== Cricetulus griseus Stomatin-like protein 2 (I79_012143) ==

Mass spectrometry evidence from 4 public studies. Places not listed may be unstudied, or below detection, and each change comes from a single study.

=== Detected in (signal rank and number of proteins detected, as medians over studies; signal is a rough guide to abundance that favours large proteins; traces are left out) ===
* CHO-K1GS cells: #960 of 4700 (1 study)
* V79 cells: #780 of 2200 (1 study)
* CHO-K1 cells: #1500 of 4400 (3 studies, 1100 to 2000)

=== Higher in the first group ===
* non-antibody-producing CHO-K1GS cells grown in shake-flask culture; stationary phase (168 h) vs exponential growth phase (96 h): 1.5-fold (n=4)